== Homo sapiens GIMAP4 GTPase IMAP family member 4 [Q9NUV9] ==

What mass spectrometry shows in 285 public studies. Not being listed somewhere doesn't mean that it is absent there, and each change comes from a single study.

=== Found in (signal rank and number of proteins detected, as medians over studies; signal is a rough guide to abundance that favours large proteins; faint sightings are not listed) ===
  CD3+ T cells: #120 of 3100 (1 study)
  conventional CD4+ T cells: #120 of 3000 (1 study)
  endothelial colony forming cells: #220 of 8300 (1 study)
  naive T cells: #190 of 5400 (1 study)
  peripheral blood mononuclear cells: #240 of 6100 (4 studies, 170 to 490)
  cardiac endothelial cells: #290 of 8400 (1 study)
  kidney endothelial cells: #300 of 8500 (1 study)
  regulatory T cells: #190 of 3100 (1 study)
  blood outgrowth endothelial cells: #320 of 8300 (1 study)
  CD4+ T cells: #180 of 2700 (5 studies, 93 to 3700)
  memory T cells: #270 of 5500 (1 study)
  lung endothelial cells: #340 of 8500 (1 study)
  brain endothelial cells: #350 of 8500 (1 study)
  umbilical cord blood: #180 of 2200 (1 study)
  liver endothelial cells: #400 of 8400 (1 study)
  induced regulatory T cells: #310 of 3500 (1 study)
  spleen: #360 of 3200 (1 study)
  CD4+CCR6+ T cells: #460 of 5000 (1 study)
  CD8+ CAR-T cells: #520 of 6400 (1 study)
  gastric tumor tissue immune cells: #270 of 1600 (1 study)
  activated CD4+ T cells: #480 of 3400 (1 study)
  monocytes (Homo sapiens with Zika virus): #440 of 2800 (1 study)
  intermediate monocytes: #540 of 4100 (1 study)
  aortic endothelial cells: #750 of 6100 (2 studies, 540 to 950)
  CD8+ T cells: #470 of 2400 (4 studies, 170 to 810)
  colon organoids: #810 of 6800 (1 study)
  macrophages: #620 of 3600 (2 studies, 71 to 1200)
  dermal lymphatic endothelial cells: #740 of 4600 (1 study)
  monocytes: #590 of 2900 (4 studies, 390 to 1300)
  umbilical vein endothelial cells: #840 of 5600 (4 studies, 660 to 1700)
  CD4+ CAR-T cells: #880 of 5100 (1 study)
  microglia: #1100 of 7200 (1 study)
  HUVEC: #1000 of 6500 (5 studies, 300 to 1900)
  T-ALL cells: #880 of 4800 (2 studies, 430 to 1300)
  T cells: #800 of 3900 (6 studies, 350 to 1200)
  bronchoalveolar lavage fluid: #890 of 4600 (1 study)
  coronary artery endothelial cells: #940 of 4700 (3 studies, 740 to 1100)
  oral squamous cell carcinoma: #960 of 4600 (1 study)
  dermis: #720 of 2500 (2 studies, 510 to 920)
  brain microvascular endothelial cells: #1200 of 6500 (2 studies, 550 to 1800)
  iPSC-derived microglia: #1000 of 4800 (4 studies, 410 to 1300)
  endothelial cells: #770 of 2700 (2 studies, 700 to 850)
  synovial membrane: #1300 of 7000 (1 study)
  adrenal gland: #1300 of 6900 (2 studies, 580 to 2000)
  nasal mucosa: #1000 of 4000 (1 study)
  placenta barrier model: #1400 of 7000 (1 study)
  meninges: #940 of 3100 (1 study)
  breast tumor: #1100 of 4100 (5 studies, 460 to 2400)
  pelvis bone marrow: #1300 of 5500 (1 study)
  dermal microvascular endothelial cells: #1400 of 6500 (1 study)
  internal thoracic artery endothelial cells: #1000 of 3000 (1 study)
  melanoma: #1400 of 6100 (2 studies, 1300 to 1600)
  monocyte-derived mature dendritic cells (Homo sapiens with Human alphaherpesvirus 1): #1200 of 3900 (1 study)
  breast: #1500 of 6600 (2 studies, 1400 to 1700)
  lung: #1100 of 3400 (7 studies, 640 to 2300)
  blood neutrophils: #1200 of 4000 (7 studies, 590 to 1800)
  surgical drain fluid: #800 of 1700 (1 study)
  iPSC-derived macrophages: #1300 of 4500 (4 studies, 330 to 1800)
  monocyte-derived mature dendritic cells (Homo sapiens with Human alphaherpesvirus 2): #1200 of 3900 (1 study)
  thymus: #1100 of 3100 (1 study)
  mature monocyte-derived dendritic cells (Homo sapiens with human herpesvirus 2): #1300 of 3800 (1 study)
  iPSC-derived endothelial cells: #1700 of 6700 (1 study)
  thyroid: #900 of 1900 (1 study)
  mature monocyte-derived dendritic cells (Homo sapiens with human herpesvirus 1): #1300 of 3800 (1 study)
  glomerulus: #890 of 1800 (4 studies, 830 to 1800)
  exocrine pancreas: #1700 of 6700 (1 study)
  neutrophils: #1200 of 3100 (4 studies, 910 to 1400)
  lung alveoli: #880 of 1700 (1 study)
  liver sinusoidal endothelial cells: #1800 of 6800 (1 study)
  gastric tumor stroma: #840 of 1500 (1 study)
  melanoma tumor: #1100 of 2700 (1 study)
  PEER cells: #1300 of 3400 (1 study)
  monocyte-derived macrophages: #1400 of 3900 (8 studies, middle half 1100 to 1800)
  pancreatic tumor: #2000 of 8200 (2 studies, 1400 to 2600)
  monocyte-derived mature dendritic cells: #1400 of 3900 (1 study)
  subcutaneous adipose tissue: #1500 of 4800 (2 studies, 1400 to 1600)
  colon submucosa/wall: #1200 of 3000 (1 study)
  rectal cancer: #1400 of 4000 (1 study)
  circulating osteoprogenitor cells: #1200 of 2900 (1 study)
  mature monocyte-derived dendritic cells: #1400 of 3800 (1 study)
  tonsil: #1400 of 3600 (2 studies, 820 to 1900)
  substantia nigra: #1600 of 5200 (1 study)
  metastatic pancreatic ductal adenocarcinoma tumor: #1900 of 7000 (1 study)
  trigeminal ganglion: #1100 of 2300 (1 study)
  AML blasts: #1600 of 5000 (1 study)
  vertebra bone marrow: #1700 of 5400 (1 study)
  pancreatic stroma: #1700 of 5300 (1 study)
  intervertebral disc (Homo sapiens with Mycobacterium tuberculosis): #860 of 1400 (1 study)
  thoracic aorta: #1900 of 6800 (1 study)
  drain fluid: #900 of 1500 (1 study)
  visceral adipose tissue: #1100 of 2400 (2 studies, 940 to 1300)
  tumor: #1900 of 6200 (1 study)
  pleura: #1800 of 5500 (1 study)
  skin: #1600 of 4700 (5 studies, 1500 to 3500)
  right atrium: #1700 of 5200 (2 studies, 1500 to 2000)
  mature scar: #910 of 1400 (1 study)
  high-grade glioma: #1700 of 4600 (1 study)
  liver metastasis: #2100 of 7000 (1 study)
  iPSC-derived cardioids: #1700 of 4600 (1 study)
  carotid atherosclerotic plaque: #1700 of 4400 (1 study)
  left ventricle: #1900 of 5600 (4 studies, 1400 to 2700)
  placental villi (Homo sapiens with Zika virus): #1400 of 3200 (1 study)
  pancreatic neuroendocrine neoplasm: #2200 of 7000 (1 study)
  tumor interstitial fluid: #1300 of 2200 (1 study)
  kidney tubules: #1900 of 5000 (1 study)
  placental villi: #1500 of 3200 (1 study)
  pelvis: #2000 of 5400 (1 study)
  head and neck squamous cell carcinoma tumor: #2600 of 9200 (1 study)
  liver: #1900 of 4800 (18 studies, middle half 1700 to 2500)
  Jurkat cells: #2200 of 6500 (13 studies, middle half 1700 to 2800)
  gingival crevicular fluid (Homo sapiens with microbial community): #1400 of 2500 (1 study)
  placenta: #1400 of 2500 (1 study)
  olfactory mucosa: #1600 of 3300 (1 study)
  skull bone marrow: #1900 of 4300 (1 study)
  myocardium: #2200 of 6000 (1 study)
  kidney cortex: #1800 of 3600 (2 studies, 110 to 3400)
  kidney: #1800 of 3700 (4 studies, 1100 to 2600)
  lung microvascular endothelial cells: #2000 of 4600 (1 study)
  pancreatic islets: #2300 of 5800 (2 studies, 2000 to 2600)
  low-density neutrophils: #1700 of 3100 (1 study)
  ovarian tumor: #2600 of 7300 (3 studies, 2400 to 2600)
  jejunal mucosa: #2500 of 6400 (1 study)
  uterine fluid: #1500 of 2400 (1 study)
  skeletal muscle: #1900 of 3700 (2 studies, 1700 to 2100)
  left atrium: #2300 of 5300 (1 study)
  skull: #2100 of 4200 (2 studies, 1200 to 3000)
  thyroid gland: #2000 of 4100 (2 studies, 1500 to 2600)
  lung tumor: #2300 of 4700 (5 studies, 1100 to 2900)
  intestine: #1700 of 2600 (1 study)
  paraganglioma: #2000 of 3500 (1 study)
  sonicate fluid: #1800 of 2700 (1 study)
  ileum: #2000 of 3500 (1 study)
  bone marrow plasma cells: #2400 of 4900 (2 studies, 2300 to 2500)
  HSB-2 cells: #2000 of 3300 (1 study)
  fibroblastic foci: #1800 of 2700 (1 study)
  exocrine pancreas parenchyma: #2600 of 5900 (1 study)
  medulloblastoma: #3100 of 8200 (1 study)
  medulloblastoma tumor: #3200 of 8300 (1 study)
  vertebra: #2600 of 5700 (1 study)
  temporal cortex: #2400 of 4800 (2 studies, 2100 to 2800)
  lentoid bodies: #3300 of 8700 (1 study)
  Hs 766T cells: #1900 of 2700 (1 study)
  frontal cortex: #2700 of 5500 (2 studies, 2600 to 2800)
  peripheral blood AML blasts: #2700 of 5500 (1 study)
  peripheral blood leukemia cells: #2700 of 5600 (3 studies, 2600 to 3900)
  colorectal adenoma: #2700 of 5200 (2 studies, 2400 to 2900)
  AML cells: #2900 of 6000 (1 study)
  colon: #2500 of 4400 (5 studies, 490 to 2700)
  colorectal tumor: #3300 of 8000 (2 studies, 3200 to 3500)
  ovarian carcinoma: #2500 of 4400 (1 study)
  colon mucosa: #2600 of 4600 (2 studies, 2400 to 2800)
  prefrontal cortex: #3500 of 8500 (1 study)
  transplanted colon organoids: #3100 of 6700 (1 study)
  perirhinal cortex: #2700 of 4900 (1 study)
  kidney tubulointerstitium: #3200 of 6800 (1 study)
  blood: #2300 of 3400 (1 study)
  CA1 region of hippocampus: #2800 of 5300 (1 study)
  heart: #2700 of 4300 (2 studies)
  femoral artery: #2500 of 3600 (1 study)
  MV4-11 cells: #3600 of 7400 (1 study)
  hippocampus: #3100 of 5300 (1 study)
  brain: #3200 of 5700 (2 studies, 3200 to 3300)
  CD34+ hematopoietic stem/progenitor cells: #3600 of 7000 (1 study)
  entorhinal cortex: #3100 of 4800 (1 study)
  THP-1 macrophages: #3400 of 5600 (1 study)
  urinary bladder: #3100 of 4600 (1 study)
  bile duct: #3200 of 4600 (1 study)
  cerebral cortex: #3500 of 5600 (3 studies, 2900 to 3700)
  Burkitt lymphoma tumor: #3300 of 4900 (1 study)
  white matter: #4000 of 6900 (1 study)
  mobilized peripheral blood CD34+ cells: #4400 of 8300 (1 study)
  jejunal enterocytes: #3800 of 6200 (1 study)
  interventricular septum: #3700 of 5400 (1 study)
  pancreas: #4100 of 6400 (2 studies, 3700 to 4400)
  esophagus: #3900 of 5900 (2 studies)
  SEM cells: #4600 of 8100 (1 study)
  leukemic stem/progenitor cells: #4500 of 7800 (1 study)
  jejunal enteroids: #4400 of 6700 (1 study)
  WM239A cells: #4700 of 7100 (1 study)
  SK-N-BE(2) cells: #4900 of 7600 (1 study)

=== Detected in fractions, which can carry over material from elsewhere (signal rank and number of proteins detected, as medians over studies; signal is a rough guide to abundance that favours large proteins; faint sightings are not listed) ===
  circulating angiogenic cells, culture medium: #280 of 1100 (1 study)
  brain microvascular endothelial cells, extracellular vesicles: #430 of 1500 (1 study)
  umbilical vein endothelial cells, mitochondria (Homo sapiens with Acinetobacter baumannii): #600 of 2600 (1 study)
  appendix, lysosome-enriched fraction: #550 of 2100 (1 study)
  cerebral cortex, microvessels: #1100 of 6100 (1 study)

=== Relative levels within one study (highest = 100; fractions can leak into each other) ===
  Kupffer cells 100, liver sinusoidal endothelial cells 44
  TALL-104 cells 100, RPMI-8402 cells 85, CCRF-HSB-2 cells 83, SUP-B15 cells 69, down to MHH-CALL-2 cells 3
  HUVEC 100, iPSC-derived endothelial cells 86
  stromal vascular fraction 100, white adipose tissue 48, adipocytes 16
  Jurkat cells 100
  gastric tumor tissue immune cells 100, gastric tumor stroma 28, gastric tumor tissue 8

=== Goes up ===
  primary B cells isolated from human peripheral blood and cultured; EBV infection (14 days) vs uninfected: 2.4× (n=3)
  primary B cells isolated from human peripheral blood and cultured; EBV infection (28 days) vs uninfected: 2.3× (n=3)
  large extracellular vesicles isolated from blood plasma of healthy adults; 7 days storage vs immediate processing, citrate tube: quantified only in Citrate 7 d (n=3)
  engineered cardiac microtissues from human embryonic stem cell-derived cardiomyocytes and fibroblasts; hESC-macrophage engraftment vs no macrophages, day 3: quantified only in Macrophage day 3 (n=7)
  chronically stimulated human primary CD8+ T cells expanded in culture; TWS119 (7 µmol/L) vs DMSO: 2.6× (n=3)
  colon mucosa from surgical resections of humans; inflamed Crohn's disease vs non-IBD control: 1.9× (n=8)
  esophageal biopsies from people; active eosinophilic esophagitis vs controls without active disease: 4.8× (n=15)
  infrarenal abdominal aorta tissue from human adults; aneurysm tissue without thrombus vs control aorta: 5.2× (n=5)
  intestinal biopsies (ileum or colon) from newly diagnosed, treatment-naive patients and healthy controls; Crohn's disease vs healthy control: 1.8× (n=67)
  human iPSC-derived endothelial cells vs human induced pluripotent stem cells; iPSC-derived endothelial cells (day 21) vs undifferentiated iPSCs: quantified only in iEC (n=3)
  macrophages differentiated from human induced pluripotent stem cells; IFNγ plus LPS (48 h) vs untreated: 1.7× (n=3)
  macrophages differentiated from human induced pluripotent stem cells; IFNγ plus LPS vs IL-4 (48 h): 1.9× (n=3)
  human KASUMI-2 acute lymphoblastic leukemia cells; triciribine (24 h) vs DMSO (24 h): 1.3× (n=4)
  formalin-fixed paraffin-embedded kidney transplant biopsies from patients; polyomavirus BK nephropathy vs stable graft function control: quantified only in BK nephropathy (n=5, technical repeats)
  formalin-fixed paraffin-embedded liver tissue from patients with hepatocellular carcinoma; lymphocyte-rich hepatocellular carcinoma vs adjacent normal tissue: 1.9× (n=13)
  RIPA-soluble protein fraction of human liver tissue; severe alcohol-related hepatitis vs healthy liver: 1.9× (n=11)
  monocyte-derived myeloid cells from healthy human blood donors; CAF-induced MDSC vs immature dendritic cells: 4× (n=3)
  human OCI-Ly8 diffuse large B cell lymphoma cells; DOT1L inhibitor plus EZH2 inhibitor vs DMSO: 1.6× (n=4)
  human SEM B-cell acute lymphoblastic leukemia cells carrying an auxin-inducible degron on CTCF; CTCF degradation by IAA (48 h) vs untreated: 1.3× (n=3)
  sonicate fluid from arthroplasty components removed at revision surgery from people; periprosthetic joint infection vs non-infectious arthroplasty failure: 2.1× (n=24)
  PMA-differentiated human THP-1 macrophages; M1-like polarization (IFN-gamma + LPS) vs M0 macrophages: 3.7× (n=3)

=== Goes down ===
  sorted CD14++CD16- classical blood monocytes of adults; ARDS vs healthy control: 3.2× (n=4)
  extracellular vesicles released by primary human brain microvascular endothelial cells grown in culture; 50 µM morphine (24 h) vs untreated: 1.6× (n=3)
  human CD4+ T cells isolated from blood and cultured in vitro; iTreg vs Th0 polarization, both at 5 days: 1.5× (n=3)
  colon tissue of patients with metastatic colorectal cancer; primary colorectal carcinoma vs normal adjacent mucosa: 4.6× (n=4)
  colon tissue from colorectal cancer patients; colorectal cancer tumor vs adjacent normal tissue: 1.7× (n=45)
  primary human coronary artery endothelial cells cultured for 7 days; 1% O2 vs 20% O2 for 7 days: 1.6× (n=5)
  microdissected parenchymal regions of pancreas from pancreatic ductal adenocarcinoma patients; neoplastic parenchyma vs histologically healthy acinar parenchyma: 3.1× (n=9)
  laser-microdissected epithelial cells from human fallopian tube lesions and high-grade serous carcinoma; STIL vs FOXJ1-negative epithelium: 2.2× (n=8)
  laser-microdissected epithelial cells from human fallopian tube lesions and high-grade serous carcinoma; invasive carcinoma vs FOXJ1-negative epithelium: 2.2× (n=6)
  monocyte-derived myeloid cells from healthy human blood donors vs monocytes from healthy human blood donors; M2 macrophages vs monocytes: 2.9× (n=3)
  postoperative abdominal drain fluid from patients after pancreatic surgery; postoperative leakage vs no leakage, day 3 after surgery: 2× (n=14)
  in vitro stimulated primary human T cells; chronic vs acute stimulation at day 6: 5.5× (n=3)
  in vitro stimulated primary human T cells; chronic vs acute stimulation at day 8: 13× (n=3)
  PMA-differentiated human THP-1 macrophages; fucoidan (50 µg/ml) vs no fucoidan, both M1-like polarized: 1.5× (n=3)
  primary human umbilical vein endothelial cells (HUVEC); 1 mM glyoxal (48 h) vs untreated: 1.5× (n=4)
  uterine fibroid tissue from women undergoing surgery vs uterine myometrium tissue from women undergoing surgery for uterine fibroids; fibroid vs myometrium: 1.3× (n=39)

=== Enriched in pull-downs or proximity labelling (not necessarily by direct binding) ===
  human cerebrospinal fluid peptides in the flow-through of mixed-mode anion exchange glycopeptide enrichment; nanoparticle set A enrichment vs no nanoparticles: quantified only in Nanoparticle A (n=2)
  human cerebrospinal fluid peptides in the flow-through of mixed-mode anion exchange glycopeptide enrichment; nanoparticle set B enrichment vs no nanoparticles: quantified only in Nanoparticle B (n=2)

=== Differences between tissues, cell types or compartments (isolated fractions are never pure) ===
  Homo sapiens; primary adipocytes vs stromal vascular fraction: 6.3× lower (n=7)
  archival FFPE triple-negative breast cancer tissue, laser-microdissected cellular neighborhoods; immune-enriched vs tumor-enriched cellular neighborhood: 15× higher (n=4)
  Homo sapiens CD4+ T cells; nucleus vs cytosol, resting cells: 3.5× lower (n=3)
  Homo sapiens CD4+ T cells; membrane/organelle fraction vs cytosol, resting cells: 3× lower (n=3)
  cortical brain tissue of healthy adult humans; isolated cerebral vessels vs bulk cortical tissue: 3.6× higher (n=4)
  laser-capture microdissected formalin-fixed lung tissue from humans; epithelium overlying fibroblastic foci vs IPF alveoli: 5.7× lower (n=11)
  laser-microdissected epithelial cells from human fallopian tube lesions and high-grade serous carcinoma; FOXJ1-positive vs FOXJ1-negative epithelium: 4.9× lower (n=25)
  laser-capture microdissected formalin-fixed lung tissue from humans; fibroblastic foci vs IPF alveoli: 2× lower (n=12)
  Homo sapiens; immortalized HCMEC/D3 cells vs primary HBMVEC: 12× lower (n=3)
  Homo sapiens; HUVECs vs iPSCs: quantified only in HUVEC (n=3)
  Homo sapiens; monocytes vs CD8+ T cells: 7× lower (n=4)
  Homo sapiens; stroma vs tumor epithelium: 4.7× higher (n=15)
  Homo sapiens; regulatory T cells vs conventional CD4+ T cells: 1.6× lower (n=3)
  Homo sapiens; skull vs pelvis: 1.8× lower (n=15)
  Homo sapiens; whole adipose tissue vs stromal vascular fraction: 1.9× lower (n=7)

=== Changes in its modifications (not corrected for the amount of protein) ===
  K282 ubiquitylation (GlyGly on lysine) (Q9NUV9): left atrial appendage tissue of patients undergoing cardiac valve surgery; atrial fibrillation vs sinus rhythm: 2.3× higher (n=3)